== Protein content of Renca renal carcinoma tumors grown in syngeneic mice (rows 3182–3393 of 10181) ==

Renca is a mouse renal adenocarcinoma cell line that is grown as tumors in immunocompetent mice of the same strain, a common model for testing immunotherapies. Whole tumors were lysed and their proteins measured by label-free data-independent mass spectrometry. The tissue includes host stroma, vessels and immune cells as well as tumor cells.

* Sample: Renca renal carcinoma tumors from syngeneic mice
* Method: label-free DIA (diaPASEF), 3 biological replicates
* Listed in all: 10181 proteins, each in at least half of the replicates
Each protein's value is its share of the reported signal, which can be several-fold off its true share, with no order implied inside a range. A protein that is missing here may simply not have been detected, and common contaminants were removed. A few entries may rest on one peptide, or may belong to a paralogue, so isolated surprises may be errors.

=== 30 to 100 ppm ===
Gene name	Protein name
Abcb10	ATP-binding cassette sub-family B member 10, mitochondrial
Abcc4	ATP-binding cassette sub-family C member 4
Abhd10	Palmitoyl-protein thioesterase ABHD10, mitochondrial
Adat1	tRNA-specific adenosine deaminase 1
Ado	2-aminoethanethiol dioxygenase
Adprh	ADP-ribosylhydrolase ARH1
Alg3	Dol-P-Man:Man(5)GlcNAc(2)-PP-Dol alpha-1,3-mannosyltransferase
Aox1	Aldehyde oxidase 1
Apoc3	Apolipoprotein C-III
Aqr	RNA helicase aquarius
Araf	Serine/threonine-protein kinase A-Raf
Arfgap2	ADP-ribosylation factor GTPase-activating protein 2
Arhgef25	Rho guanine nucleotide exchange factor 25
Asph	Aspartyl/asparaginyl beta-hydroxylase
Azgp1	Zinc-alpha-2-glycoprotein
B3gat3	Galactosylgalactosylxylosylprotein 3-beta-glucuronosyltransferase 3
B4galt5	Beta-1,4-galactosyltransferase 5
Babam2	BRISC and BRCA1-A complex member 2
Bckdhb	2-oxoisovalerate dehydrogenase subunit beta, mitochondrial
Bckdk	Branched-chain alpha-ketoacid dehydrogenase kinase
Bcl2l1	Bcl-2-like protein 1
Bicd1	Protein bicaudal D homolog 1
Birc3	Baculoviral IAP repeat-containing protein 3
Bles03	UPF0696 protein C11orf68 homolog
Bola1	BolA-like protein 1
Brcc3dc	Lys-63-specific deubiquitinase BRCC36-like
Bscl2	Seipin
Cc2d1b	Coiled-coil and C2 domain-containing protein 1B
Ccdc124	Coiled-coil domain-containing protein 124
Cdh3	Cadherin-3
Cdk11b	Cyclin-dependent kinase 11B
Cdk5rap3	CDK5 regulatory subunit-associated protein 3
Cdkn2aip	CDKN2A-interacting protein
Cfi	Complement factor I
Cfl2	Cofilin-2
Chaf1b	Chromatin assembly factor 1 subunit B
Clcn7	H(+)/Cl(-) exchange transporter 7
Cldn1	Claudin-1
Cluh	Clustered mitochondria protein homolog
Cmc2	COX assembly mitochondrial protein 2 homolog
Cnih4	Protein cornichon homolog 4
Cog7	Conserved oligomeric Golgi complex subunit 7
Col14a1	Collagen alpha-1(XIV) chain
Crlf3	Cytokine receptor-like factor 3
Crls1	Cardiolipin synthase (CMP-forming)
Crnkl1	Crooked neck-like protein 1
Csnk2a2	Casein kinase II subunit alpha'
Ctbp2	C-terminal-binding protein 2
Ddrgk1	DDRGK domain-containing protein 1
Dhx29	ATP-dependent RNA helicase DHX29
Dip2b	Disco-interacting protein 2 homolog B
Dkc1	H/ACA ribonucleoprotein complex subunit DKC1
Dmac2	Distal membrane-arm assembly complex protein 2
Dnajb12	DnaJ homolog subfamily B member 12
Dtd1	D-aminoacyl-tRNA deacylase 1
Echdc2	Enoyl-CoA hydratase domain-containing protein 2, mitochondrial
Eefsec	Selenocysteine-specific elongation factor
Eif2d	Eukaryotic translation initiation factor 2D
Eif4a2	Eukaryotic initiation factor 4A-II
Elp2	Elongator complex protein 2
Ergic2	Endoplasmic reticulum-Golgi intermediate compartment protein 2
Exosc1	Exosome complex component CSL4
Ext2	Exostosin-2
Fam114a2	Protein FAM114A2
Fam91a1	Protein FAM91A1
Flad1	FAD synthase
Fmnl1	Formin-like protein 1
Fmr1	Fragile X messenger ribonucleoprotein 1
Fnbp4	Formin-binding protein 4
Ftsj3	pre-rRNA 2'-O-ribose RNA methyltransferase FTSJ3
Fuom	Fucose mutarotase
Fyttd1	UAP56-interacting factor
Gatb	Glutamyl-tRNA(Gln) amidotransferase subunit B, mitochondrial
Gmfg	Glia maturation factor gamma
Golga7	Golgin subfamily A member 7
Gpr107	Protein GPR107
Gtf2a1	Transcription initiation factor IIA subunit 1
Gtf2f2	General transcription factor IIF subunit 2
Hdhd3	Haloacid dehalogenase-like hydrolase domain-containing protein 3
Helb	DNA helicase B
Herc4	Probable E3 ubiquitin-protein ligase HERC4
Htatsf1	17S U2 SnRNP complex component HTATSF1
Htt	Huntingtin
Huwe1	E3 ubiquitin-protein ligase HUWE1
Icam1	Intercellular adhesion molecule 1
Imp4	U3 small nucleolar ribonucleoprotein protein IMP4
Irf3	Interferon regulatory factor 3
Itga2b	Integrin alpha-IIb
Itsn1	Intersectin-1
Kank2	KN motif and ankyrin repeat domain-containing protein 2
Kdm1a	Lysine-specific histone demethylase 1A
Kif11	Kinesin-like protein KIF11
Klkb1	Plasma kallikrein
Kpna4	Importin subunit alpha-3
Krr1	KRR1 small subunit processome component homolog
Lama4	Laminin subunit alpha-4
Lamb1	Laminin subunit beta-1
Lgals8	Galectin-8
Lin7c	Protein lin-7 homolog C
Lrch3	DISP complex protein LRCH3
Lrmda	Leucine-rich melanocyte differentiation-associated protein
Lyrm4	LYR motif-containing protein 4
Malsu1	Mitochondrial assembly of ribosomal large subunit protein 1
Man2b2	Epididymis-specific alpha-mannosidase
Map3k4	Mitogen-activated protein kinase kinase kinase 4
Map4k4	Mitogen-activated protein kinase kinase kinase kinase 4
Mapkapk2	MAP kinase-activated protein kinase 2
Memo1	Protein MEMO1
Mia2	Melanoma inhibitory activity protein 2
Mre11	Double-strand break repair protein MRE11
Mrpl20	Large ribosomal subunit protein bL20m
Mrpl44	Large ribosomal subunit protein mL44
Mrps26	Small ribosomal subunit protein mS26
Mrps33	Small ribosomal subunit protein mS33
Mta3	Metastasis-associated protein MTA3
Mtpap	Poly(A) RNA polymerase, mitochondrial
Nat2	Arylamine N-acetyltransferase 2
Ncaph	Condensin complex subunit 2
Ncf1	Neutrophil cytosol factor 1
Nck1	SH2/SH3 adapter protein Nck1
Ndrg3	Protein NDRG3
Ndufaf3	NADH dehydrogenase [ubiquinone] 1 alpha subcomplex assembly factor 3
Nfkb1	Nuclear factor NF-kappa-B p105 subunit
Nle1	Notchless protein homolog 1
Nol11	Nucleolar protein 11
Nudt3	Diphosphoinositol polyphosphate phosphohydrolase 1
Nudt9	ADP-ribose pyrophosphatase, mitochondrial
Odr4	Protein odr-4 homolog
Ogfr	Opioid growth factor receptor
Osbp	Oxysterol-binding protein 1
Ostm1	Osteopetrosis-associated transmembrane protein 1
Parg	Poly(ADP-ribose) glycohydrolase
Pde6b	Rod cGMP-specific 3',5'-cyclic phosphodiesterase subunit beta
Pdrg1	p53 and DNA damage-regulated protein 1
Pelo	Protein pelota homolog
Pex16	Peroxisomal membrane protein PEX16
Pin4	Peptidyl-prolyl cis-trans isomerase NIMA-interacting 4
Pld4	5'-3' exonuclease PLD4
Pno1	RNA-binding protein PNO1
Pola1	DNA polymerase alpha catalytic subunit
Poldip3	Polymerase delta-interacting protein 3
Ppp4r1	Serine/threonine-protein phosphatase 4 regulatory subunit 1
Ppp4r3a	Serine/threonine-protein phosphatase 4 regulatory subunit 3A
Ppt1	Palmitoyl-protein thioesterase 1
Prmt3	Protein arginine N-methyltransferase 3
Pus1	Pseudouridylate synthase 1 homolog
Pwwp2b	PWWP domain-containing protein 2B
Q8WUR0	Protein C19orf12 homolog
Qsox1	Sulfhydryl oxidase 1
Rab33b	Ras-related protein Rab-33B
Rab35	Ras-related protein Rab-35
Rab9b	Ras-related protein Rab-9B
Rabac1	Prenylated Rab acceptor protein 1
Rap1gds1	Rap1 GTPase-GDP dissociation stimulator 1
Rbbp5	Retinoblastoma-binding protein 5
Rbm22	Pre-mRNA-splicing factor RBM22
Rbm28	RNA-binding protein 28
Rbsn	Rabenosyn-5
Retreg2	Reticulophagy regulator 2
Rfk	Riboflavin kinase
Ric1	Guanine nucleotide exchange factor subunit RIC1
Rimoc1	RAB7A-interacting MON1-CCZ1 complex subunit 1
Rpl37	Large ribosomal subunit protein eL37
Rrad	GTP-binding protein RAD
Rrp12	RRP12-like protein
Sbf1	Myotubularin-related protein 5
Scamp4	Secretory carrier-associated membrane protein 4
Scrn1	Secernin-1
Septin10	Septin-10
Serpina3f	Serine protease inhibitor A3F
Serpine1	Plasminogen activator inhibitor 1
Serpinf1	Pigment epithelium-derived factor
Slc35c1	GDP-fucose transporter 1
Slc44a1	Choline transporter-like protein 1
Slc44a2	Choline transporter-like protein 2
Smap2	Stromal membrane-associated protein 2
Smchd1	Structural maintenance of chromosomes flexible hinge domain-containing protein 1
Sms	Spermine synthase
Snx18	Sorting nexin-18
Son	Protein SON
Sp100	Nuclear autoantigen Sp-100
Sqle	Squalene monooxygenase
St3gal2	CMP-N-acetylneuraminate-beta-galactosamide-alpha-2,3-sialyltransferase 2
St3gal6	Type 2 lactosamine alpha-2,3-sialyltransferase
Supt4h1a/Supt4h1b	Transcription elongation factor SPT4-A
Synj2bp	Synaptojanin-2-binding protein
Tecpr1	Tectonin beta-propeller repeat-containing protein 1
Tex2	Testis-expressed protein 2
Tmem161b	Transmembrane protein 161B
Tmem30a	Cell cycle control protein 50A
Tns2	Tensin-2
Tpp1	Tripeptidyl-peptidase 1
Trappc1	Trafficking protein particle complex subunit 1
Trmt61a	tRNA (adenine(58)-N(1))-methyltransferase catalytic subunit TRMT61A
Tsc22d1	TSC22 domain family protein 1
Ttc1	Tetratricopeptide repeat protein 1
Tubgcp2	Gamma-tubulin complex component 2
Tubgcp3	Gamma-tubulin complex component 3
Txlna	Alpha-taxilin
Uba5	Ubiquitin-like modifier-activating enzyme 5
Ubac1	Ubiquitin-associated domain-containing protein 1
Ube2e1	Ubiquitin-conjugating enzyme E2 E1
Ubfd1	Ubiquitin domain-containing protein UBFD1
Uqcc1	Ubiquinol-cytochrome c reductase complex assembly factor 1
Usp24	Ubiquitin carboxyl-terminal hydrolase 24
Usp47	Ubiquitin carboxyl-terminal hydrolase 47
Utp4	U3 small nucleolar RNA-associated protein 4 homolog
Vps52	Vacuolar protein sorting-associated protein 52 homolog
Wdr3	WD repeat-containing protein 3
Wrnip1	ATPase WRNIP1
Xpo7	Exportin-7
Zw10	Centromere/kinetochore protein zw10 homolog